GANAB – Glucosidase II alpha subunit in Chlorocebus sabaeus

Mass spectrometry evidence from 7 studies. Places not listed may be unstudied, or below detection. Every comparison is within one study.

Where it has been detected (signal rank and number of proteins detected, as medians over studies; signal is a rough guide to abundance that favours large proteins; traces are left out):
- Vero E6 cells (Chlorocebus sabaeus with Severe acute respiratory syndrome coronavirus 2) | no. 150 of 2900 (6 studies, 120 to 730)
- COS-7 cells | no. 470 of 7900 (1 study)
- Vero E6 cells | no. 570 of 5100 (2 studies, 430 to 710)